Title: Homo sapiens CSRP2 – Cysteine and glycine-rich protein 2 [Q16527] (entries 1 to 245 of 735)

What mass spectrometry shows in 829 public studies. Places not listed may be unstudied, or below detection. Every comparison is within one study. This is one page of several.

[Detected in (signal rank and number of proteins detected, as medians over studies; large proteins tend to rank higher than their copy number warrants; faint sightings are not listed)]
IMR-90 cells | rank 140 of 7500 (1 study)
infrarenal aorta | rank 150 of 2300 (1 study)
thoracic aorta | rank 270 of 6800 (1 study)
myoblasts (Homo sapiens with Zika virus) | rank 190 of 3300 (1 study)
carotid artery | rank 170 of 2200 (1 study)
femoral artery | rank 230 of 3600 (1 study)
menstrual blood-derived mesenchymal stem cells | rank 140 of 1300 (1 study)
neuroepithelial stem cells | rank 240 of 3200 (1 study)
Hs68 cells | rank 160 of 1200 (1 study)
myoblasts | rank 240 of 2700 (2 studies, 210 to 270)
meninges | rank 260 of 2400 (1 study)
MD55A3 cells | rank 470 of 7700 (1 study)
iPSC-derived astrocytes (Homo sapiens with JC polyomavirus) | rank 480 of 7600 (1 study)
Merkel cell carcinoma xenograft tumor (Homo sapiens with Mus musculus) | rank 590 of 11000 (1 study)
neural stem cells | rank 640 of 8400 (2 studies, 590 to 680)
myotubes | rank 410 of 3500 (2 studies, 340 to 480)
mesangial cells | rank 620 of 6800 (1 study)
coronary artery | rank 230 of 880 (1 study)
astrocytes (Homo sapiens with Severe acute respiratory syndrome coronavirus 2) | rank 610 of 5600 (1 study)
astrocytes (Homo sapiens with Human immunodeficiency virus 1 with Severe acute respiratory syndrome coronavirus 2) | rank 620 of 5600 (1 study)
placental villi (Homo sapiens with Zika virus) | rank 470 of 3200 (1 study)
lentoid bodies | rank 790 of 8700 (1 study)
placental villi | rank 490 of 3200 (1 study)
podocytes | rank 450 of 2700 (2 studies, 300 to 600)
pancreatic tumor | rank 630 of 5100 (4 studies, 510 to 1600)
carotid atherosclerotic plaque | rank 490 of 3000 (2 studies, 400 to 580)
umbilical artery | rank 200 of 500 (1 study)
coronary artery smooth muscle cells | rank 550 of 3600 (2 studies, 480 to 610)
glioblastoma stem cells | rank 560 of 3400 (1 study)
spleen | rank 560 of 3200 (1 study)
RCC4 cells | rank 790 of 6300 (1 study)
induced hepatocytes | rank 760 of 5900 (1 study)
chorionic villus | rank 260 of 680 (1 study)
aortic valve | rank 620 of 3800 (1 study)
cortex-derived Silk-Ovarioids | rank 240 of 580 (1 study)
neural progenitor cells | rank 830 of 6500 (4 studies, 580 to 1400)
tonsil | rank 740 of 5000 (1 study)
glioma stem cells | rank 880 of 7000 (3 studies, 680 to 2900)
MRC-5 cells (Homo sapiens with Simian adenovirus Y25 with Severe acute respiratory syndrome coronavirus 2) | rank 810 of 5900 (1 study)
1BR3-hTERT cells | rank 910 of 7400 (1 study)
SU-DIPGXIII cells | rank 550 of 2600 (1 study)
bone marrow mesenchymal stromal cells | rank 750 of 4800 (2 studies, 550 to 950)
amniotic fluid cells | rank 560 of 2700 (1 study)
differentiated neurons | rank 610 of 3200 (1 study)
anterior lens capsule | rank 800 of 5500 (1 study)
HFFF2 cells | rank 890 of 6700 (1 study)
cytotrophoblast progenitor cells | rank 590 of 2900 (1 study)
telencephalic organoids | rank 840 of 5900 (1 study)
olfactory mucosa | rank 640 of 3300 (1 study)
SK-MEL-147 cells | rank 1000 of 8000 (1 study)
glomeruli | rank 460 of 1600 (3 studies, 390 to 550)
head and neck squamous cell carcinoma tumor | rank 1100 of 9200 (1 study)
SK-N-SH cells | rank 660 of 3300 (1 study)
SK-N-SH cells (Homo sapiens with Japanese encephalitis virus) | rank 660 of 3200 (1 study)
induced pluripotent stem cells | rank 990 of 7000 (20 studies, middle half 860 to 1500)
ChiPS4 cells | rank 740 of 3900 (1 study)
dermal fibroblasts | rank 880 of 5300 (10 studies, middle half 540 to 1700)
HFF-1 cells (Homo sapiens with Monkeypox virus) | rank 670 of 3000 (1 study)
medulla-derived Silk-Ovarioids | rank 290 of 580 (1 study)
choroid plexus organoids | rank 970 of 6300 (1 study)
H9 embryonic stem cells | rank 830 of 4600 (1 study)
SK-N-SH cells (Homo sapiens with West Nile virus) | rank 700 of 3200 (1 study)
HFF-1 cells | rank 850 of 4700 (4 studies, 680 to 1600)
meibomian gland carcinoma cells | rank 760 of 3800 (1 study)
SaOS-2 cells | rank 1000 of 7000 (1 study)
iPSC-derived astrocytes | rank 1000 of 6900 (3 studies, 160 to 2100)
NLF cells | rank 750 of 3600 (1 study)
neural retina | rank 360 of 810 (1 study)
gastric tumor stroma | rank 500 of 1500 (1 study)
BeWo b30 cells | rank 840 of 4000 (1 study)
NT2 cells | rank 1000 of 6100 (2 studies, 560 to 1500)
Flp-In 293 cells | rank 1200 of 7700 (1 study)
teratoma | rank 780 of 3400 (1 study)
metastatic pancreatic ductal adenocarcinoma tumor | rank 1100 of 7000 (1 study)
neural stem cell spheroids | rank 700 of 2600 (1 study)
glomerulus | rank 590 of 1800 (5 studies, 420 to 870)
iPSC-derived cardiac cells | rank 1100 of 6800 (1 study)
HK-2 cells (Homo sapiens with Severe acute respiratory syndrome coronavirus 2) | rank 910 of 4300 (1 study)
iPSC-derived cardiomyocyte differentiation culture | rank 910 of 4400 (1 study)
neurons | rank 1100 of 5800 (1 study)
MRC-5 cells | rank 830 of 3500 (3 studies, 250 to 2300)
kidney cortex | rank 960 of 4600 (2 studies, 790 to 1100)
mitral valve | rank 610 of 1900 (2 studies, 390 to 830)
NT2-D1 cells | rank 990 of 4800 (1 study)
AC16 cells (Homo sapiens with Severe acute respiratory syndrome coronavirus 2) | rank 940 of 4400 (1 study)
HEK293 Flp-In cells | rank 1300 of 8400 (1 study)
double-positive cells | rank 1100 of 5800 (1 study)
hepatic stellate cells | rank 1200 of 6400 (1 study)
frontal lobe | rank 800 of 3000 (1 study)
iPSC-derived midbrain progenitor cells | rank 1200 of 6700 (1 study)
QH cells | rank 880 of 3500 (1 study)
endometrial stromal cells | rank 530 of 1300 (1 study)
Hep3B2.1-7 cells | rank 1200 of 6600 (1 study)
HFFF-TERT fibroblasts (Homo sapiens with human cytomegalovirus) | rank 1300 of 7300 (1 study)
embryonic stem cells | rank 1300 of 7100 (6 studies, 640 to 2300)
embryoid bodies | rank 1300 of 7200 (1 study)
colon submucosa/wall | rank 840 of 3000 (1 study)
cortical plate | rank 780 of 2600 (1 study)
SK-N-SH cells (Homo sapiens with Severe acute respiratory syndrome coronavirus 2) | rank 1000 of 4600 (1 study)
HCA2 fibroblasts | rank 680 of 2000 (1 study)
bone marrow stromal cells | rank 630 of 1600 (1 study)
kidney | rank 880 of 3100 (8 studies, middle half 700 to 1200)
astrocytes | rank 1000 of 4000 (3 studies, 130 to 1400)
fibroblastic foci | rank 840 of 2700 (1 study)
inner foreskin | rank 390 of 580 (1 study)
LX-2 cells | rank 1400 of 7300 (2 studies, 1300 to 1500)
pancreatic tumor stroma | rank 710 of 1900 (1 study)
cardiac fibroblasts | rank 930 of 3200 (2 studies, 660 to 1200)
foreskin fibroblasts | rank 1200 of 4900 (2 studies, 96 to 2200)
ovarian tumor | rank 1400 of 7300 (3 studies, 1400 to 2400)
paraganglioma | rank 990 of 3500 (1 study)
DAOY cells | rank 1300 of 5900 (2 studies, 460 to 2100)
colon | rank 1300 of 5800 (2 studies)
esophagus | rank 1300 of 5800 (3 studies, 1000 to 2100)
fibroblasts (Homo sapiens with Murine respirovirus) | rank 1500 of 7300 (1 study)
dental pulp stem cells | rank 1100 of 4400 (1 study)
valve interstitial cells | rank 1500 of 7600 (1 study)
LN-229 cells | rank 930 of 2900 (1 study)
RD cells | rank 1500 of 7700 (2 studies, 1200 to 1900)
SNU-423 cells | rank 1400 of 6600 (1 study)
trophectoderm stem cells | rank 960 of 3000 (1 study)
JSQ-3 cells | rank 1000 of 3300 (1 study)
lung | rank 1000 of 3200 (8 studies, middle half 740 to 1700)
KURAMOCHI cells | rank 1300 of 5100 (1 study)
NBL-S cells | rank 1100 of 3900 (1 study)
oral squamous cell carcinoma | rank 1200 of 4600 (1 study)
granulosa cells | rank 1400 of 5700 (1 study)
stem cell-derived cardiomyocyte aggregates | rank 1100 of 4000 (1 study)
epidermal keratinocytes | rank 630 of 1200 (1 study)
melanoma tumor | rank 960 of 2700 (1 study)
synovial membrane | rank 1500 of 7000 (1 study)
iPSC-derived myoblasts | rank 1400 of 5700 (1 study)
mesenchymal stem cells | rank 1300 of 4800 (4 studies, 430 to 2600)
SH-SY5Y cells | rank 1600 of 7000 (15 studies, middle half 1100 to 1800)
iPSC-derived midbrain dopaminergic neurons | rank 1500 of 6800 (2 studies, 1400 to 1700)
brainstem organoids | rank 1000 of 3000 (1 study)
SCC61 cells | rank 1100 of 3300 (1 study)
ACHN cells | rank 1100 of 3400 (1 study)
glioblastoma cells | rank 1600 of 6800 (4 studies, 980 to 1900)
U251 cells | rank 1400 of 5400 (3 studies, 1200 to 2400)
differentiated SH-SY5Y cells | rank 700 of 1300 (1 study)
limbal epithelial stem cells | rank 1200 of 4100 (1 study)
WI-38 cells | rank 960 of 2500 (1 study)
T-REx-293 cells | rank 1700 of 7100 (2 studies, 1600 to 1800)
kidney tubular epithelial cells | rank 1900 of 9200 (1 study)
C-28/I2 cells | rank 1200 of 3800 (1 study)
nasal mucosa | rank 1300 of 4000 (1 study)
BT40 cells | rank 1400 of 4600 (1 study)
cerebral organoids | rank 1600 of 6500 (6 studies, 940 to 2400)
RPTEC/TERT1 cells | rank 1200 of 3300 (2 studies, 1100 to 1200)
temporal artery | rank 1300 of 4200 (1 study)
patient-derived glioblastoma cells | rank 1300 of 4100 (1 study)
bile duct | rank 610 of 880 (1 study)
kidney tubulointerstitium | rank 1700 of 6800 (1 study)
epidermis of skin equivalent | rank 1300 of 3700 (1 study)
midbrain organoids | rank 1700 of 6300 (1 study)
iPS cells | rank 1200 of 3400 (5 studies, 940 to 1300)
glioblastoma tumor | rank 1200 of 3100 (1 study)
breast tumor | rank 1400 of 4100 (5 studies, 670 to 2900)
osteosarcoma cells | rank 1800 of 7100 (1 study)
occipital artery | rank 1400 of 4200 (1 study)
LNCaP-abl cells | rank 920 of 1900 (1 study)
HPDE cells | rank 1100 of 2500 (1 study)
iPSC-derived neural stem cells | rank 830 of 1500 (1 study)
liver metastasis | rank 1800 of 7000 (1 study)
Huh7 xenograft tumor (Homo sapiens with Mus musculus) | rank 1400 of 4400 (1 study)
synovial fibroblasts | rank 1700 of 6000 (1 study)
bronchial epithelial cells | rank 1600 of 5500 (1 study)
BxPC-3 cells | rank 1300 of 3400 (2 studies)
iPSC-derived skeletal muscle cells | rank 760 of 1200 (1 study)
NCI-H1650 cells | rank 1300 of 3300 (1 study)
iPSC-derived cardiomyocytes | rank 1500 of 4600 (8 studies, middle half 800 to 1700)
prostate | rank 1100 of 2500 (2 studies, 790 to 1500)
lung tumor | rank 1700 of 5700 (4 studies, 1500 to 1900)
chorionic villi | rank 880 of 1500 (1 study)
ARPE-19 cells | rank 1800 of 6600 (2 studies, 1100 to 2600)
HFFF-TERT fibroblasts | rank 1900 of 6900 (2 studies, 1600 to 2200)
JeKo-1 cells | rank 1700 of 5500 (1 study)
AC16 cells | rank 1900 of 6500 (2 studies, 1400 to 2300)
HFE145 cells | rank 1100 of 2400 (1 study)
bronchial epithelial cells (Homo sapiens with Severe acute respiratory syndrome coronavirus 2) | rank 1700 of 5400 (1 study)
bronchial epithelial cells (Homo sapiens with Severe acute respiratory syndrome-related coronavirus) | rank 1700 of 5400 (1 study)
SQ20B cells | rank 1300 of 3200 (1 study)
HFFF-TERT fibroblasts (Homo sapiens with Vaccinia virus) | rank 1900 of 6900 (2 studies, 1700 to 2200)
skin fibroblasts | rank 1500 of 4300 (8 studies, middle half 1100 to 1700)
trophectoderm-like cells | rank 2200 of 8600 (1 study)
JHOC-5 cells | rank 2000 of 6900 (2 studies, 1800 to 2100)
Tig120 fibroblasts | rank 1400 of 3500 (1 study)
LPS141 cells | rank 1900 of 6600 (1 study)
293T cells (Homo sapiens with Severe acute respiratory syndrome coronavirus 2) | rank 2100 of 7600 (1 study)
left atrial appendage | rank 1100 of 2200 (1 study)
brain organoids (Homo sapiens with Oropouche virus) | rank 1700 of 5200 (1 study)
fibroblasts | rank 1800 of 5700 (6 studies, 1300 to 3400)
Huh7 cells | rank 2100 of 7600 (7 studies, 490 to 3900)
U2OS cells | rank 1700 of 5200 (18 studies, middle half 1500 to 2200)
PANC-1 and stellate cell co-culture | rank 1100 of 2200 (1 study)
Expi293F cells | rank 1400 of 3400 (1 study)
iPSC-derived neural stem cells (Homo sapiens with Dengue virus) | rank 940 of 1500 (1 study)
cancer-associated fibroblasts | rank 2000 of 6700 (2 studies, 660 to 3400)
iPSC-derived neural stem cells (Homo sapiens with Zika virus) | rank 950 of 1500 (1 study)
high-grade glioma | rank 1500 of 3500 (2 studies, 1200 to 1700)
786-O cells | rank 1200 of 2200 (1 study)
SW620 cells | rank 2000 of 6700 (4 studies, 1200 to 3500)
hepatocyte-like cells | rank 1400 of 3300 (1 study)
kidney tubules | rank 1800 of 5000 (1 study)
IGROV1 cells | rank 1800 of 5200 (1 study)
HLE-B3 cells | rank 1700 of 4600 (1 study)
3D bone model | rank 1500 of 3300 (1 study)
bone marrow mesenchymal stem cells | rank 1700 of 4400 (2 studies, 200 to 3200)
placenta | rank 1000 of 1600 (3 studies, 650 to 1100)
hTERT RPE-1 cells | rank 2200 of 7100 (3 studies, 1400 to 2300)
PNT1A cells | rank 1900 of 5300 (1 study)
SKOV3-IP1 cells | rank 2000 of 6300 (1 study)
HEK293 cells | rank 1900 of 5700 (48 studies, middle half 1500 to 2600)
pluripotent stem cell-derived neurons | rank 1700 of 4100 (1 study)
iPSC-derived neuronal cells | rank 2300 of 7600 (1 study)
HPNE cells | rank 1800 of 4900 (1 study)
QBI-293 cells | rank 2200 of 7000 (1 study)
ovarian clear cell carcinoma cells | rank 2100 of 6100 (1 study)
1321N1 cells | rank 2700 of 11000 (1 study)
Huh7 cells (Homo sapiens with Severe acute respiratory syndrome coronavirus 2) | rank 2000 of 5900 (2 studies, 780 to 3300)
iPSC-derived neural cells | rank 2400 of 8300 (1 study)
HFE cells | rank 1100 of 1700 (1 study)
induced neurons | rank 2000 of 5900 (3 studies, 1500 to 4000)
tumor | rank 2100 of 6200 (1 study)
WPMY-1 cells | rank 1500 of 3100 (1 study)
CaOV3 cells | rank 1900 of 5000 (1 study)
OVCAR-3 cells | rank 2500 of 8700 (2 studies, 1800 to 3200)
Flp-In T-REx 293 cells | rank 2500 of 8300 (1 study)
luminal progenitor cells | rank 2100 of 5800 (1 study)
intrahepatic cholangiocarcinoma cell lines | rank 1400 of 2700 (1 study)
pancreatic neuroendocrine neoplasm | rank 2300 of 7000 (1 study)
ERα-CALUX cells | rank 1900 of 4700 (1 study)
skin organoid epidermis | rank 2300 of 7100 (1 study)
HEK293T cells | rank 2000 of 5500 (42 studies, middle half 1600 to 2400)
kidney organoids | rank 1700 of 3800 (2 studies, 690 to 2700)
HFF-1 cells (Homo sapiens with Human betaherpesvirus 5) | rank 2000 of 5100 (1 study)
KGN cells | rank 1800 of 4100 (3 studies, 1200 to 3000)
NIH:OVCAR-3 cells | rank 1900 of 4900 (1 study)
cardiac organoids | rank 2000 of 5200 (2 studies, 1700 to 2200)
SW480 cells | rank 2300 of 6900 (7 studies, 1700 to 3500)
low-grade serous ovarian carcinoma cell lines | rank 2000 of 5500 (1 study)
pancreatic stellate cells | rank 1400 of 2600 (2 studies, 120 to 2700)
skin | rank 1700 of 3600 (4 studies, 760 to 2800)
H1792 cells | rank 1500 of 2900 (1 study)